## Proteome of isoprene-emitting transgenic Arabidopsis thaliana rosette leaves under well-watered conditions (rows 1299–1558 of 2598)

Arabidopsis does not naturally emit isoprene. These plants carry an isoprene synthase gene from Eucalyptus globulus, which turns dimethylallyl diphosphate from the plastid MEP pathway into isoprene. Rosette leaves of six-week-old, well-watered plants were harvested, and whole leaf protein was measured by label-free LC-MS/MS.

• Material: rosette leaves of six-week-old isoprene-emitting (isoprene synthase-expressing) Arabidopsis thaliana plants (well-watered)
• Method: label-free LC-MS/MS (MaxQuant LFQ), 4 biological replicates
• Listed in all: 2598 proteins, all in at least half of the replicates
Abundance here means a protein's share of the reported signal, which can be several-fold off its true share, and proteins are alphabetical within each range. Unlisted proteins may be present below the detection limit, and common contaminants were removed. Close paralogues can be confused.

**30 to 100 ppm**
• Peroxisomal OPC-8:0-CoA ligase 1 (4CLL5)
• 4-coumarate--CoA ligase-like 7 (4CLL7)
• Acylamino-acid-releasing enzyme (AARE)
• ADP,ATP carrier protein 1, chloroplastic (AATP1)
• Protein ACTIVITY OF BC1 COMPLEX KINASE 1, chloroplastic (ABC1K1)
• Protein ABCI7, chloroplastic (ABCI7)
• Acetyl-CoA carboxylase 1 (ACC1)
• Acetyl-CoA acetyltransferase 2 (ACCT2)
• Protein argonaute 1 (AGO1)
• ATPase 3, plasma membrane-type (AHA3)
• Anaerobic nitrite reductase AHB2 (AHB2)
• Ankyrin repeat domain-containing protein 2B (AKR2B)
• Inner membrane protein ALBINO3, chloroplastic (ALB3)
• Methylmalonate-semialdehyde dehydrogenase [acylating], mitochondrial (ALDH6B2)
• Metacaspase-4 (AMC4)
• Allene oxide cyclase 4, chloroplastic (AOC4)
• AP-4 complex subunit mu (AP4M)
• Aminopeptidase P1 (APP1)
• ATP sulfurylase 2 (APS2)
• Acireductone dioxygenase 3 (ARD3/ARD2)
• Arginase 1, mitochondrial (ARGAH1)
• AT1G03220.1
• Pyridoxal phosphate homeostasis protein (At1g11930)
• NAD(P)-linked oxidoreductase superfamily protein (At1g14345)
• Probable 3-beta-hydroxysteroid-Delta(8),Delta(7)-isomerase (At1g20050)
• DPP6 N-terminal domain-like protein (At1g21680)
• Probable protein phosphatase 2C 9 (At1g22280)
• At1g23130/T26J12_10 (At1g23130)
• Probable methyltransferase PMT2 (At1g26850)
• Serpin-ZX (At1g47710)
• AT1G49670.1
• Saccharopine dehydrogenase NADP binding domain-containing protein (At1g50450)
• Dihydrolipoyllysine-residue acetyltransferase component 3 of pyruvate dehydrogenase complex, mitochondrial (At1g54220)
• Probable nucleoredoxin 1 (At1g60420)
• Dimethylallyl, adenosine tRNA methylthiotransferase (At1g62780)
• NAD(P)-binding Rossmann-fold superfamily protein (At1g66130)
• Steroid 5-alpha reductase C-terminal domain-containing protein (At1g73650)
• Prolyl endopeptidase (At1g76140)
• NADH dehydrogenase [ubiquinone] iron-sulfur protein 8-A, mitochondrial (At1g79010)
• AT1G80030 protein (At1g80030)
• Damage-control phosphatase At2g17340 (At2g17340)
• peptidylprolyl isomerase (At2g30695)
• Nucleic acid-binding, OB-fold-like protein (At2g40660)
• Endochitinase At2g43590 (At2g43590)
• At2g44210/F4I1.2 (At2g44210)
• Thylakoid lumenal 15 kDa protein 1, chloroplastic (At2g44920)
• At2g45180 (At2g45180)
• Universal stress protein A-like protein (At3g01520)
• Tryptophan--tRNA ligase, cytoplasmic (At3g04600)
• (thale cress) hypothetical protein (At3g09580)
• MD-2-related lipid recognition domain-containing protein / ML domain-containing protein (At3g11780)
• Lectin-like protein At3g16530 (At3g16530)
• Alpha-mannosidase At3g26720 (At3g26720)
• Nicalin (At3g44330)
• AT3G52230.1
• Nodulin / glutamate-ammonia ligase-like protein (At3g53180)
• beta-galactosidase (At3g54440)
• (thale cress) hypothetical protein (At3g59980)
• AT4g02370 protein (At4g02370)
• Uncharacterized protein AT4g09040 (At4g09040)
• 3-hydroxyisobutyryl-CoA hydrolase-like protein 3, mitochondrial (At4g13360)
• AT4G16060.1
• Probable pectate lyase 18 (At4g24780)
• Band 7 domain-containing protein (At4g27585)
• Uncharacterized protein At4g28440 (At4g28440)
• PfkB-like carbohydrate kinase family protein (At4g28706)
• Thioredoxin-like 2-2, chloroplastic (At4g29670)
• Glucan endo-1,3-beta-glucosidase 5 (At4g31140)
• Phosphatidylinositol-specific phospholipase C X domain-containing protein (At4g34920)
• Prolyl carboxypeptidase like protein (At4g36195)
• NAD(P)-binding domain-containing protein (At5g10730)
• AT5G14030.4
• 3-oxo-5-alpha-steroid 4-dehydrogenase family protein (At5g16010)
• phosphoglucomutase (alpha-D-glucose-1,6-bisphosphate-dependent) (At5g17530)
• AT5G23890 protein (At5g23890)
• Uncharacterized protein At5g24690 (At5g24690)
• AT5G41970.1
• Thioredoxin-like protein Clot (At5g42850)
• DUF3700 domain-containing protein (At5g43830)
• Haloacid dehalogenase-like hydrolase (HAD) superfamily protein (At5g45170)
• GDSL esterase/lipase At5g45950 (At5g45950)
• NADH dehydrogenase [ubiquinone] 1 alpha subcomplex subunit 2 (At5g47890)
• Rubredoxin-like superfamily protein (At5g51010)
• Glucan endo-1,3-beta-glucosidase 6 (At5g58090)
• NAD-dependent epimerase/dehydratase domain-containing protein (At5g58490)
• P-loop containing nucleoside triphosphate hydrolases superfamily protein (At5g61450)
• UDP-D-apiose/UDP-D-xylose synthase 2 (AXS2)
• BAG family molecular chaperone regulator 7 (BAG7)
• Sodium/pyruvate cotransporter BASS2, chloroplastic (BASS2)
• Acid beta-fructofuranosidase 4, vacuolar (BFRUCT4)
• Serine/threonine-protein kinase BSK1 (BSK1)
• Basic transcription factor 3 (BTF3)
• Beta-D-xylosidase 1 (BXL1)
• Beta-D-xylosidase 4 (BXL4)
• Probable beta-D-xylosidase 6 (BXL6)
• Catalase-1 (CAT1)
• CBS domain-containing protein CBSX2, chloroplastic (CBSX2)
• Probable carotenoid cleavage dioxygenase 4, chloroplastic (CCD4)
• Chloroplast envelope quinone oxidoreductase homolog (CEQORH)
• Protein CHLOROPLAST J-LIKE DOMAIN 1, chloroplastic (CJD1)
• Chlorophyllase-1 (CLH1)
• ATP-dependent Clp protease proteolytic subunit 2, mitochondrial (CLPP2)
• ATP-dependent Clp protease ATP-binding subunit CLPT1, chloroplastic (CLPT1)
• Protein COLD-REGULATED 15A, chloroplastic (COR15A)
• Cytochrome c oxidase subunit 2 (COX2)
• 29 kDa ribonucleoprotein, chloroplastic (CP29A)
• Cell division protein FtsY homolog, chloroplastic (CPFTSY)
• Calcium-dependent protein kinase 21 (CPK21)
• Calcium-dependent protein kinase 6 (CPK6/CPK26)
• 10 kDa chaperonin, mitochondrial (CPN10)
• Cysteine-rich receptor-like protein kinase 10 (CRK10)
• Protein CHLORORESPIRATORY REDUCTION 41, chloroplastic (CRR41)
• Cysteine-rich repeat secretory protein 38 (CRRSP38)
• Calreticulin-1 (CRT1)
• Citrate synthase 3, peroxisomal (CSY3)
• Probable carboxylesterase 7 (CXE7)
• Cyclase-like protein 1 (CYCLASE1)
• Peptidyl-prolyl cis-trans isomerase CYP19-4 (CYP19-4)
• Peptidyl-prolyl cis-trans isomerase CYP28, chloroplastic (CYP28)
• Bifunctional L-3-cyanoalanine synthase/cysteine synthase D1 (CYSD1)
• Mannose-1-phosphate guanylyltransferase 1 (CYT1/At3g55590)
• D-amino-acid transaminase, chloroplastic (DAAT)
• Protein DNA-DAMAGE INDUCIBLE 1 (DDI1)
• Very-long-chain enoyl-CoA reductase (ECR)
• Eukaryotic translation initiation factor 2 subunit beta (EIF2B)
• Leucine--tRNA ligase, chloroplastic/mitochondrial (EMB2369)
• Early nodulin-like protein 17 (ENODL17)
• Expansin-like A1 (EXLA1)
• Omega-6 fatty acid desaturase, chloroplastic (FAD6)
• GEM-like protein 1 (FIP1)
• Peptidyl-prolyl cis-trans isomerase FKBP19, chloroplastic (FKBP19)
• Bifunctional protein FolD 2 (FOLD2)
• Filament-like plant protein 7 (FPP7)
• FT-interacting protein 4 (FTIP4/FTIP3)
• Ferredoxin-thioredoxin reductase subunit A2, chloroplastic (FTRA2)
• Cell division protein FtsZ homolog 2-2, chloroplastic (FTSZ2-2)
• Probable transmembrane GTPase FZO-like, chloroplastic (FZL)
• Galactokinase (GAL1)
• Glutamyl-tRNA(Gln) amidotransferase subunit B, chloroplastic/mitochondrial (GATB)
• Gamma-glutamyl hydrolase 2 (GGH2)
• Hydroxyacylglutathione hydrolase cytoplasmic (GLX2-2)
• Persulfide dioxygenase ETHE1 homolog, mitochondrial (GLY3)
• Glutathione S-transferase U13 (GSTU13)
• Zinc finger BED domain-containing protein DAYSLEEPER (HAT)
• Fe-S cluster assembly factor HCF101, chloroplastic (HCF101)
• Hypersensitive-induced response protein 2 (HIR2)
• ATP phosphoribosyltransferase 2, chloroplastic (HISN1B)
• Chloroplastic import inner membrane translocase subunit HP30-2 (HP30-2)
• Translation initiation factor IF3-2, chloroplastic (IF3-2)
• Isopentenyl-diphosphate Delta-isomerase I, chloroplastic (IPP1)
• Inositol-3-phosphate synthase isozyme 1 (IPS1/IPS2)
• 2-C-methyl-D-erythritol 4-phosphate cytidylyltransferase, chloroplastic (ISPD)
• 4-diphosphocytidyl-2-C-methyl-D-erythritol kinase, chloroplastic (ISPE)
• 2-C-methyl-D-erythritol 2,4-cyclodiphosphate synthase, chloroplastic (ISPF)
• 4-hydroxy-3-methylbut-2-enyl diphosphate reductase, chloroplastic (ISPH)
• Aromatic aminotransferase ISS1 (ISS1)
• 3-oxoacyl-[acyl-carrier-protein] synthase II, chloroplastic (KAS2)
• 3-ketoacyl-CoA thiolase 5, peroxisomal (KAT5)
• Very-long-chain 3-oxoacyl-CoA reductase 1 (KCR1)
• Lectin-like protein LEC (LEC)
• Protein LOW PSII ACCUMULATION 1, chloroplastic (LPA1)
• Multicopper oxidase LPR2 (LPR2)
• Phosphoglucan phosphatase LSF1, chloroplastic (LSF1)
• Membrane steroid-binding protein 1 (MSBP1)
• Membrane steroid-binding protein 2 (MSBP2)
• Cytochrome b (MT-CYB)
• GDP-mannose 4,6 dehydratase 2 (MUR1)
• Alternative NAD(P)H-ubiquinone oxidoreductase C1, chloroplastic/mitochondrial (NDC1)
• NAD(P)H-quinone oxidoreductase subunit 5, chloroplastic (ndhF)
• NAD(P)H-quinone oxidoreductase subunit K, chloroplastic (ndhK)
• NAD(P)H-quinone oxidoreductase subunit M, chloroplastic (ndhM)
• NAD(P)H-quinone oxidoreductase subunit S, chloroplastic (ndhS)
• Glycylpeptide N-tetradecanoyltransferase 1 (NMT1)
• Probable nucleolar protein 5-2 (NOP5-2)
• Nucleolin 1 (NUCL1)
• Cysteine synthase, mitochondrial (OASC)
• Outer envelope pore protein 37, chloroplastic (OEP37)
• Oxysterol-binding protein-related protein 3C (ORP3C)
• Ornithine transcarbamylase, chloroplastic (OTC)
• Methionine--tRNA ligase, chloroplastic/mitochondrial (OVA1)
• Bifunctional aspartate aminotransferase and glutamate/aspartate-prephenate aminotransferase (PAT)
• Anthranilate phosphoribosyltransferase, chloroplastic (PAT1)
• Pyruvate decarboxylase 2 (PDC2)
• Peptide deformylase 1B, chloroplastic/mitochondrial (PDF1B)
• Protein disulfide isomerase-like 1-6 (PDIL1-6)
• Protein disulfide-isomerase 5-2 (PDIL5-2)
• Peroxidase 42 (PER42)
• 6-phosphogluconate dehydrogenase, decarboxylating 1, chloroplastic (PGD1)
• D-3-phosphoglycerate dehydrogenase 3, chloroplastic (PGDH3)
• Inorganic phosphate transporter 2-1, chloroplastic (PHT2-1)
• Peroxisomal and mitochondrial division factor 2 (PMD2)
• Pectinesterase/pectinesterase inhibitor 18 (PME18)
• Serine/threonine-protein phosphatase 2A 65 kDa regulatory subunit A beta isoform (PP2AA2)
• Proton pump-interactor 1 (PPI1)
• Phosphoenolpyruvate/phosphate translocator 1, chloroplastic (PPT1)
• Photosystem I assembly factor PSA3, chloroplastic (PSA3)
• Protochlorophyllide-dependent translocon component 52, chloroplastic (PTC52)
• Pullulanase 1, chloroplastic (PU1)
• Phosphoribosylamine--glycine ligase, chloroplastic (PUR2)
• Transcription factor Pur-alpha 1 (PURA1)
• Insulin-degrading enzyme-like 1, peroxisomal (PXM16)
• Cytochrome b-c1 complex subunit 7-1, mitochondrial (QCR7-1)
• Ras-related protein RABA4a (RABA4A/RABA4D/RABA4C)
• Rubisco accumulation factor 1.1, chloroplastic (RAF1.1)
• Rubisco accumulation factor 1.2, chloroplastic (RAF1.2)
• Glycine-rich RNA-binding protein 2, mitochondrial (RBG2)
• DEAD-box ATP-dependent RNA helicase 12 (RH12)
• Large ribosomal subunit protein uL16x (RPL10C)
• Large ribosomal subunit protein bL20c (rpl20)
• Large ribosomal subunit protein uL23cz/uL23cy (rpl23-A)
• Large ribosomal subunit protein eL27y (RPL27B)
• Large ribosomal subunit protein bL31c (RPL31)
• 26S proteasome non-ATPase regulatory subunit 4 homolog (RPN10)
• DNA-directed RNA polymerase subunit alpha (rpoA)
• Disease resistance protein RPP8 (RPP8)
• Small ribosomal subunit protein uS14c (rps14)
• Small ribosomal subunit protein uS10y (RPS20B)
• Small ribosomal subunit protein eS25w (RPS25E/RPS25A)
• Small ribosomal subunit protein eS6z (RPS6A)
• Small ribosomal subunit protein eS7y (RPS7B)
• S-adenosylmethionine carrier 1, chloroplastic/mitochondrial (SAMC1)
• Subtilisin-like protease SBT1.8 (SBT1.8)
• Subtilisin-like protease SBT3.13 (SBT3.13)
• Serine carboxypeptidase-like 26 (SCPL26)
• Serine carboxypeptidase-like 34 (SCPL34)
• Glycerol-3-phosphate dehydrogenase SDP6, mitochondrial (SDP6)
• Short-chain dehydrogenase/reductase SDRA (SDRA)
• Protein transport protein SEC24 A (SEC24A)
• Protein SUPPRESSOR OF K(+) TRANSPORT GROWTH DEFECT 1 (SKD1)
• 24-methylenesterol C-methyltransferase 2 (SMT2)
• Cytosolic sulfotransferase 18 (SOT18)
• Stromal processing peptidase, chloroplastic (SPP)
• Serine protease SPPA, chloroplastic (SPPA)
• UDP-sulfoquinovose synthase, chloroplastic (SQD1)
• Protein STRICTOSIDINE SYNTHASE-LIKE 10 (SSL10)
• Nucleoid-associated protein At2g24020, chloroplastic (STIC2)
• Syntaxin-121 (SYP121)
• Syntaxin-22 (SYP22)
• Protein TIC 214 (TIC214)
• Eukaryotic translation initiation factor 3 subunit C (TIF3C1)
• Eukaryotic initiation factor 4A-2 (TIF4A-2)
• Thylakoid lumenal protein TL20.3, chloroplastic (TL20.3)
• Translocase of chloroplast 34, chloroplastic (TOC34)
• Mitochondrial import receptor subunit TOM40-1 (TOM40-1)
• Transportin-1 (TRN1)
• Thioredoxin H3 (TRX3)
• Tubulin beta-7 chain (TUBB7)
• Tubulin beta-9 chain (TUBB9)
• U2 small nuclear ribonucleoprotein A' (U2A')
• Ubiquitin-conjugating enzyme E2 36 (UBC36)
• UDP-glucose:glycoprotein glucosyltransferase (UGGT)
• UDP-glycosyltransferase 74B1 (UGT74B1)
• UMP-CMP kinase 3 (UMK3)
• Vesicle-associated membrane protein 713 (VAMP713)
• V-type proton ATPase subunit d2 (VHA-d2)
• Inositol-phosphate phosphatase (VTC4)
• Tocopherol cyclase, chloroplastic (VTE1)
• Wall-associated receptor kinase 1 (WAK1/WAK4)
• Xyloglucan endotransglucosylase/hydrolase protein 24 (XTH24)
• Ycf3-interacting protein 1, chloroplastic (Y3IP1)